Homo sapiens PDZ domain-containing protein 4 (PDZD4) [Q76G19]

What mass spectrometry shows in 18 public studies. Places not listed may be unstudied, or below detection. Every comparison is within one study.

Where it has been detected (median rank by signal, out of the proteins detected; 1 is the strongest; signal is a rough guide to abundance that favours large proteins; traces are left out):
heart left ventricle: no. 1600 of 2500 (1 study)
prefrontal cortex: no. 4200 of 8500 (1 study)
embryonic stem cells: no. 3900 of 6900 (3 studies, 3300 to 4500)
brain: no. 3900 of 6300 (1 study)
iPSC-derived cardiac cells: no. 4200 of 6800 (1 study)
induced pluripotent stem cells: no. 4600 of 7800 (7 studies, 3100 to 6400)
embryoid bodies: no. 5000 of 7200 (1 study)
iPSC-derived dopaminergic neurons: no. 5600 of 8800 (1 study)
foreskin fibroblasts: no. 5600 of 8800 (1 study)
iPSC-derived neural cells: no. 5400 of 8300 (1 study)
KCNR cells: no. 5700 of 8700 (1 study)

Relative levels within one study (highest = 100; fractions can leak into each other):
induced pluripotent stem cells 100, embryoid bodies 39, foreskin fibroblasts 29
embryonic stem cells 100, foreskin fibroblasts 48, embryoid bodies 45

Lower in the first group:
embryoid bodies vs iPSCs [embryoid bodies differentiated from human hi12 iPSCs vs human hi12 induced pluripotent stem cells]: 2.6× (n=3)
embryoid body differentiation vs undifferentiated stem cells [embryoid bodies differentiated from human H9 embryonic stem cells vs human H9 embryonic stem cells]: 1.4× (n=3)
embryoid body differentiation vs undifferentiated stem cells [embryoid bodies differentiated from human HS980 embryonic stem cells vs human HS980 embryonic stem cells]: 2.2× (n=3)
induced hepatocytes vs iPSCs, both control [induced hepatocytes differentiated from human iPSCs in culture vs human induced pluripotent stem cells]: quantified only in iPSC control (n=5)
day 1 vs day 0 of neuronal differentiation [H9 human embryonic stem cells differentiating into induced neurons by NGN2 induction]: 5.7× (n=2)
day 2 vs day 0 of neuronal differentiation [H9 human embryonic stem cells differentiating into induced neurons by NGN2 induction]: 10× (n=2)
day 4 vs day 0 of neuronal differentiation [H9 human embryonic stem cells differentiating into induced neurons by NGN2 induction]: 8.8× (n=2)
day 6 vs day 0 of neuronal differentiation [H9 human embryonic stem cells differentiating into induced neurons by NGN2 induction]: 7.7× (n=2); this study has 3 more such comparisons
day 7 of neuronal induction vs undifferentiated iPSCs [human iPSC-derived cells carrying doxycycline-inducible NGN2, cultured feeder-free]: 2.2× (n=3)
day 14 of neuronal induction vs undifferentiated iPSCs [human iPSC-derived cells carrying doxycycline-inducible NGN2, cultured feeder-free]: 2.1× (n=3)
day 3 of neuronal differentiation vs undifferentiated iPSCs [human KOLF2.1J iPSCs differentiated into neurons in culture]: quantified only in day 0 (n=5)
day 7 of neuronal differentiation vs undifferentiated iPSCs [human KOLF2.1J iPSCs differentiated into neurons in culture]: 5.7× (n=5)
day 10 of neuronal differentiation vs undifferentiated iPSCs [human KOLF2.1J iPSCs differentiated into neurons in culture]: 3× (n=5)
day 14 of neuronal differentiation vs undifferentiated iPSCs [human KOLF2.1J iPSCs differentiated into neurons in culture]: 2.3× (n=5)
HSV-1 (MOI 1, 5 days) vs mock infection [human iPSC-derived (KOLF2.1J) neurons differentiated for 21 days]: quantified only in mock 5 d (n=3)

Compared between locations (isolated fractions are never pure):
fibroblasts vs iPSCs [Homo sapiens]: 3.2× lower (n=3)
foreskin fibroblasts vs HS980 embryonic stem cells [Homo sapiens]: 2.1× lower (n=3)